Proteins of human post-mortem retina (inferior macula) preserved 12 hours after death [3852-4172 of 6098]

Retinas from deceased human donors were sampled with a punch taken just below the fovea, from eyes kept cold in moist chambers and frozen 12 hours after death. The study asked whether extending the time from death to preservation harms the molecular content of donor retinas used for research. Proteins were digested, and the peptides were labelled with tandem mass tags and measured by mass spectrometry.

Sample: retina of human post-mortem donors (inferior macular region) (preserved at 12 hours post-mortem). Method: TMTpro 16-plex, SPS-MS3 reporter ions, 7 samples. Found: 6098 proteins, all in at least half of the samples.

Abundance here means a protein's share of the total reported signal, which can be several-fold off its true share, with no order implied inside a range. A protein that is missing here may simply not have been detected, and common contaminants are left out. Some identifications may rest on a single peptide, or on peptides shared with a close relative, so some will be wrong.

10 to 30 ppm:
AACS (Acetoacetyl-CoA synthetase); ACADS (Short-chain specific acyl-CoA dehydrogenase, mitochondrial); ACSS2 (Acetyl-coenzyme A synthetase, cytoplasmic); AFG2A (ATPase family gene 2 protein homolog A); AKT3 (RAC-gamma serine/threonine-protein kinase); ALG10 (Dol-P-Glc:Glc(2)Man(9)GlcNAc(2)-PP-Dol alpha-1,2-glucosyltransferase); AMDHD2 (N-acetylglucosamine-6-phosphate deacetylase); AMT (Aminomethyltransferase, mitochondrial); AP1S1 (AP-1 complex subunit sigma-1A); ARAP1 (Arf-GAP with Rho-GAP domain, ANK repeat and PH domain-containing protein 1); ARFIP2 (Arfaptin-2); ARG2 (Arginase-2, mitochondrial); ARHGAP32 (Rho GTPase-activating protein 32); ARHGEF11 (Rho guanine nucleotide exchange factor 11); ARID3B (AT-rich interactive domain-containing protein 3B); ATG16L1 (Autophagy-related protein 16-1); ATP5PF (ATP synthase peripheral stalk subunit F6, mitochondrial); ATXN3 (Ataxin-3).
BABAM2 (BRISC and BRCA1-A complex member 2); BCKDK (Branched-chain alpha-ketoacid dehydrogenase kinase); BET1L (BET1-like protein); BRSK2 (Serine/threonine-protein kinase BRSK2); BSN (Protein bassoon); BTD (Biotinidase); C17orf75 (Protein Njmu-R1); C2orf69 (Mitochondrial protein C2orf69); CA5B (Carbonic anhydrase 5B, mitochondrial); CAAP1 (Caspase activity and apoptosis inhibitor 1); CAB39L (Calcium-binding protein 39-like); CALCOCO2 (Calcium-binding and coiled-coil domain-containing protein 2); CAMK1 (Calcium/calmodulin-dependent protein kinase type 1); CAVIN2 (Caveolae-associated protein 2); CBL (E3 ubiquitin-protein ligase CBL); CBX1 (Chromobox protein homolog 1); CD14 (Monocyte differentiation antigen CD14); CD55 (Complement decay-accelerating factor).
CD63 (CD63 antigen); CD74 (HLA class II histocompatibility antigen gamma chain); CDC23 (Cell division cycle protein 23 homolog); CDK18 (Cyclin-dependent kinase 18); CEMIP2 (Cell surface hyaluronidase CEMIP2); CEP44 (Centrosomal protein of 44 kDa); CFAP298 (Cilia- and flagella-associated protein 298); CFI (Complement factor I); CGNL1 (Cingulin-like protein 1); CHD9 (Chromodomain-helicase-DNA-binding protein 9); CHDH (Choline dehydrogenase, mitochondrial); CHMP1B (Charged multivesicular body protein 1b); CHN1 (N-chimaerin); CLMN (Calmin); CLPP (ATP-dependent Clp protease proteolytic subunit, mitochondrial); CLUL1 (Clusterin-like protein 1); CNDP1 (Beta-Ala-His dipeptidase); CNNM4 (Metal transporter CNNM4).
COG5 (Conserved oligomeric Golgi complex subunit 5); COL1A1 (Collagen alpha-1(I) chain); COL6A1 (Collagen alpha-1(VI) chain); COL6A2 (Collagen alpha-2(VI) chain); COL6A3 (Collagen alpha-3(VI) chain); CONT_073 (cytokeratin 8 (version 1)); CPD (Carboxypeptidase D); CPOX (Oxygen-dependent coproporphyrinogen-III oxidase, mitochondrial); CPSF3 (Cleavage and polyadenylation specificity factor subunit 3); CRB2 (Protein crumbs homolog 2); CRYGD (Gamma-crystallin D); CTSZ (Cathepsin Z); DCTD (Deoxycytidylate deaminase); DDX21 (Nucleolar RNA helicase 2); DEFA1 (Neutrophil defensin 1); DENND4A (C-myc promoter-binding protein); DHX40 (Probable ATP-dependent RNA helicase DHX40); DIP2A (Disco-interacting protein 2 homolog A).
DNMBP (Dynamin-binding protein); DOCK10 (Dedicator of cytokinesis protein 10); DPF3 (Zinc finger protein DPF3); DTNA (Dystrobrevin alpha); DYRK1A (Dual specificity tyrosine-phosphorylation-regulated kinase 1A); EFHD2 (EF-hand domain-containing protein D2); EIF2B5 (Translation initiation factor eIF2B subunit epsilon); EML4 (Echinoderm microtubule-associated protein-like 4); ENAH (Protein enabled homolog); EPHB2 (Ephrin type-B receptor 2); ERI1 (3'-5' exoribonuclease 1); ESRRG (Estrogen-related receptor gamma); EXD2 (Exonuclease 3'-5' domain-containing protein 2); EXOG (Nuclease EXOG, mitochondrial); EXOSC4 (Exosome complex component RRP41); EXOSC8 (Exosome complex component RRP43); FADS2 (Acyl-CoA 6-desaturase); FAH (Fumarylacetoacetase).
FAM20B (Glycosaminoglycan xylosylkinase); FASTKD2 (FAST kinase domain-containing protein 2, mitochondrial); FBXL20 (F-box/LRR-repeat protein 20); FBXO44 (F-box only protein 44); FBXW9 (F-box/WD repeat-containing protein 9); FDX1 (Adrenodoxin, mitochondrial); FKBP1A (Peptidyl-prolyl cis-trans isomerase FKBP1A); FRMPD2 (FERM and PDZ domain-containing protein 2); GAB1 (GRB2-associated-binding protein 1); GABRA1 (Gamma-aminobutyric acid receptor subunit alpha-1); GATM (Glycine amidinotransferase, mitochondrial); GEMIN5 (Gem-associated protein 5); GET1 (Guided entry of tail-anchored proteins factor 1); GLS2 (Glutaminase liver isoform, mitochondrial); GMDS (GDP-mannose 4,6 dehydratase); GMPPA (Mannose-1-phosphate guanylyltransferase regulatory subunit alpha); GNE (Bifunctional UDP-N-acetylglucosamine 2-epimerase/N-acetylmannosamine kinase); GNG7 (Guanine nucleotide-binding protein G(I)/G(S)/G(O) subunit gamma-7).
GNS (N-acetylglucosamine-6-sulfatase); GOLPH3L (Golgi phosphoprotein 3-like); GPR108 (Protein GPR108); GPX3 (Glutathione peroxidase 3); GRIK1 (Glutamate receptor ionotropic, kainate 1); GRM2 (Metabotropic glutamate receptor 2); GRM6 (Metabotropic glutamate receptor 6); GSPT2 (Eukaryotic peptide chain release factor GTP-binding subunit ERF3B); GTF3C5 (General transcription factor 3C polypeptide 5); HAAO (3-hydroxyanthranilate 3,4-dioxygenase); HAT1 (Histone acetyltransferase type B catalytic subunit); HEMK2 (Methyltransferase HEMK2); HERC2 (E3 ubiquitin-protein ligase HERC2); HIGD2A (HIG1 domain family member 2A, mitochondrial); HLA-A (HLA class I histocompatibility antigen, A alpha chain); HLCS (Biotin--protein ligase); HMGB3 (High mobility group protein B3); HMGCS2 (Hydroxymethylglutaryl-CoA synthase, mitochondrial).
HSD17B7 (3-keto-steroid reductase/17-beta-hydroxysteroid dehydrogenase 7); IGHG4 (Immunoglobulin heavy constant gamma 4); IGHV5-51 (Immunoglobulin heavy variable 5-51); IKBKB (Inhibitor of nuclear factor kappa-B kinase subunit beta); IRF2BP1 (Interferon regulatory factor 2-binding protein 1); ITCH (E3 ubiquitin-protein ligase Itchy homolog); ITIH1 (Inter-alpha-trypsin inhibitor heavy chain H1); JAKMIP1 (Janus kinase and microtubule-interacting protein 1); JMJD7 (Bifunctional peptidase and (3S)-lysyl hydroxylase JMJD7); KDM5B (Lysine-specific demethylase 5B); KMT2A (Histone-lysine N-methyltransferase 2A); LAMA2 (Laminin subunit alpha-2); LAMTOR5 (Ragulator complex protein LAMTOR5); LBP (Lipopolysaccharide-binding protein); LIG4 (DNA ligase 4); LRFN2 (Leucine-rich repeat and fibronectin type-III domain-containing protein 2); LRRC1 (Leucine-rich repeat-containing protein 1); LTN1 (E3 ubiquitin-protein ligase listerin).
LUM (Lumican); MAK (Serine/threonine-protein kinase MAK); MAN2A2 (Alpha-mannosidase 2x); MBNL1 (Muscleblind-like protein 1); MCM3 (DNA replication licensing factor MCM3); MCU (Calcium uniporter protein, mitochondrial); MDP1 (Magnesium-dependent phosphatase 1); MGLL (Monoglyceride lipase); Mgu (Uroporphyrinogen-III synthase); MIER1 (Mesoderm induction early response protein 1); MIGA2 (Mitoguardin 2); MIOS (GATOR2 complex protein MIOS); MMAA (Methylmalonic aciduria type A protein, mitochondrial); MOCS2 (Molybdopterin synthase catalytic subunit); MRPL10 (Large ribosomal subunit protein uL10m); MRPL40 (Large ribosomal subunit protein mL40); MRPS23 (Small ribosomal subunit protein mS23); MRPS35 (Small ribosomal subunit protein mS35).
MTIF3 (Translation initiation factor IF-3, mitochondrial); MTMR10 (Myotubularin-related protein 10); MTMR3 (Phosphatidylinositol-3,5-bisphosphate 3-phosphatase MTMR3); MTUS1 (Microtubule-associated tumor suppressor 1); MX1 (Interferon-induced GTP-binding protein Mx1); MXRA7 (Matrix-remodeling-associated protein 7); MYT1 (Myelin transcription factor 1); NAA35 (N-alpha-acetyltransferase 35, NatC auxiliary subunit); NACC1 (Nucleus accumbens-associated protein 1); NCKIPSD (NCK-interacting protein with SH3 domain); NDUFAB1 (Acyl carrier protein, mitochondrial); NDUFAF3 (NADH dehydrogenase [ubiquinone] 1 alpha subcomplex assembly factor 3); NEIL2 (Endonuclease 8-like 2); NEMF (Ribosome quality control complex subunit NEMF); NFATC2IP (NFATC2-interacting protein); NGLY1 (Peptide-N(4)-(N-acetyl-beta-glucosaminyl)asparagine amidase); NIPBL (Nipped-B-like protein); NIPSNAP3B (Protein NipSnap homolog 3B).
NPEPL1 (Probable aminopeptidase NPEPL1); NRXN2 (Neurexin-2); NTMT1 (N-terminal Xaa-Pro-Lys N-methyltransferase 1); NUBP1 (Cytosolic Fe-S cluster assembly factor NUBP1); NUDT4 (Diphosphoinositol polyphosphate phosphohydrolase 2); NUP153 (Nuclear pore complex protein Nup153); NUP37 (Nucleoporin Nup37); PAK1IP1 (p21-activated protein kinase-interacting protein 1); PARL (Presenilin-associated rhomboid-like protein, mitochondrial); PATL1 (Protein PAT1 homolog 1); PCBD2 (Pterin-4-alpha-carbinolamine dehydratase 2); PCID2 (PCI domain-containing protein 2); PCYT1A (Choline-phosphate cytidylyltransferase A); PDCD11 (Protein RRP5 homolog); PDCL3 (Phosducin-like protein 3); PDE4B (3',5'-cyclic-AMP phosphodiesterase 4B); PDE5A (cGMP-specific 3',5'-cyclic phosphodiesterase); PDK3 ([Pyruvate dehydrogenase (acetyl-transferring)] kinase isozyme 3, mitochondrial).
PDPR (Pyruvate dehydrogenase phosphatase regulatory subunit, mitochondrial); PEX11B (Peroxisomal membrane protein 11B); PGAP1 (GPI inositol-deacylase); PIAS1 (E3 SUMO-protein ligase PIAS1); PIK3C2A (Phosphatidylinositol 4-phosphate 3-kinase C2 domain-containing subunit alpha); PKN1 (Serine/threonine-protein kinase N1); PLA2G6 (85/88 kDa calcium-independent phospholipase A2); PLBD2 (Putative phospholipase B-like 2); PLCG1 (1-phosphatidylinositol 4,5-bisphosphate phosphodiesterase gamma-1); PLEKHA6 (Pleckstrin homology domain-containing family A member 6); PNO1 (RNA-binding protein PNO1); POU2F1 (POU domain, class 2, transcription factor 1); PPM1J (Protein phosphatase 1J); PPP1CC (Serine/threonine-protein phosphatase PP1-gamma catalytic subunit); PPP1R12C (Protein phosphatase 1 regulatory subunit 12C); PPP2CB (Serine/threonine-protein phosphatase 2A catalytic subunit beta isoform); PPP2R5B (Serine/threonine-protein phosphatase 2A 56 kDa regulatory subunit beta isoform); PPP6R1 (Serine/threonine-protein phosphatase 6 regulatory subunit 1).
PRKAB1 (5'-AMP-activated protein kinase subunit beta-1); PRPF38A (Pre-mRNA-splicing factor 38A); PRPF39 (Pre-mRNA-processing factor 39); PRPF40B (Pre-mRNA-processing factor 40 homolog B); PRRC2A (Protein PRRC2A); PTGR3 (Prostaglandin reductase 3); PXK (PX domain-containing protein kinase-like protein); RAB33B (Ras-related protein Rab-33B); RBBP6 (E3 ubiquitin-protein ligase RBBP6); RBM15 (RNA-binding protein 15); RBM4 (RNA-binding protein 4); RBSN (Rabenosyn-5); RCAN2 (Calcipressin-2); REEP2 (Receptor expression-enhancing protein 2); RFTN2 (Raftlin-2); RINT1 (RAD50-interacting protein 1); RMDN2 (Regulator of microtubule dynamics protein 2); RNF114 (E3 ubiquitin-protein ligase RNF114).
ROCK1 (Rho-associated protein kinase 1); RPS28 (Small ribosomal subunit protein eS28); RPUSD2 (Pseudouridylate synthase RPUSD2); RRP8 (Ribosomal RNA-processing protein 8); RSF1 (Remodeling and spacing factor 1); S100A11 (Protein S100-A11); SAR1B (Small COPII coat GTPase SAR1B); SASH1 (SAM and SH3 domain-containing protein 1); SBF2 (Myotubularin-related protein 13); SCAMP4 (Secretory carrier-associated membrane protein 4); SCIN (Scinderin); SELENOF (Selenoprotein F); SEPTIN11 (Septin-11); SERINC1 (Serine incorporator 1); SERPINI1 (Neuroserpin); SIPA1L3 (Signal-induced proliferation-associated 1-like protein 3); SLC43A2 (Large neutral amino acids transporter small subunit 4); SLC6A11 (Sodium- and chloride-dependent GABA transporter 3).
SLC8A2 (Sodium/calcium exchanger 2); SMARCD2 (SWI/SNF-related matrix-associated actin-dependent regulator of chromatin subfamily D member 2); SMIM12 (Small integral membrane protein 12); SNTA1 (Alpha-1-syntrophin); SNX15 (Sorting nexin-15); SNX8 (Sorting nexin-8); SORBS3 (Vinexin); SORL1 (Sortilin-related receptor); SPATA20 (Spermatogenesis-associated protein 20); SRFBP1 (Serum response factor-binding protein 1); SSU72 (RNA polymerase II subunit A C-terminal domain phosphatase SSU72); STAMBP (STAM-binding protein); STK11IP (Serine/threonine-protein kinase 11-interacting protein); STRIP2 (Striatin-interacting protein 2); STRN4 (Striatin-4); STX16 (Syntaxin-16); STX1A (Syntaxin-1A); SUMF2 (Inactive C-alpha-formylglycine-generating enzyme 2).
TADA3 (Transcriptional adapter 3); TAOK2 (Serine/threonine-protein kinase TAO2); TBC1D10B (TBC1 domain family member 10B); TBP (TATA-box-binding protein); TBRG4 (FAST kinase domain-containing protein 4); TCEAL1 (Transcription elongation factor A protein-like 1); TCEAL2 (Transcription elongation factor A protein-like 2); TDRKH (Tudor and KH domain-containing protein); TEX264 (Testis-expressed protein 264); THOC3 (THO complex subunit 3); TIA1 (Cytotoxic granule associated RNA binding protein TIA1); TIMM17B (Mitochondrial import inner membrane translocase subunit Tim17-B); TLCD3B (Ceramide synthase); TLCD4 (TLC domain-containing protein 4); TMCC1 (Transmembrane and coiled-coil domains protein 1); TMEM214 (Transmembrane protein 214); TMEM222 (Transmembrane protein 222); TMEM256 (Transmembrane protein 256).
TMEM30A (Cell cycle control protein 50A); TMEM68 (DGAT1/2-independent enzyme synthesizing storage lipids); TMEM70 (Transmembrane protein 70, mitochondrial); TMEM94 (Transmembrane protein 94); TMX2 (Thioredoxin-related transmembrane protein 2); TNKS (Poly [ADP-ribose] polymerase tankyrase-1); TP53I3 (Quinone oxidoreductase PIG3); TPRKB (EKC/KEOPS complex subunit TPRKB); TRAPPC2 (Trafficking protein particle complex subunit 2); TRIM4 (E3 ubiquitin-protein ligase TRIM4); TSEN34 (tRNA-splicing endonuclease subunit Sen34); TSSC4 (U5 small nuclear ribonucleoprotein TSSC4); TTC33 (Tetratricopeptide repeat protein 33); TUB (Tubby protein homolog); UBAC2 (Ubiquitin-associated domain-containing protein 2); UBE2E3 (Ubiquitin-conjugating enzyme E2 E3); UPRT (Uracil phosphoribosyltransferase homolog); USF1 (Upstream stimulatory factor 1).
VASN (Vasorin); WAC (WW domain-containing adapter protein with coiled-coil); WDR26 (WD repeat-containing protein 26); WDR35 (WD repeat-containing protein 35); WDR81 (WD repeat-containing protein 81); WLS (Protein wntless homolog); XRCC4 (DNA repair protein XRCC4); ZC2HC1A (Zinc finger C2HC domain-containing protein 1A); ZC3H4 (Zinc finger CCCH domain-containing protein 4); ZDHHC17 (Palmitoyltransferase ZDHHC17); ZMYM2 (Zinc finger MYM-type protein 2); ZMYND8 (MYND-type zinc finger-containing chromatin reader ZMYND8); ZNF225 (Zinc finger protein 225); ZNF469 (Zinc finger protein 469); ZNHIT2 (Zinc finger HIT domain-containing protein 2).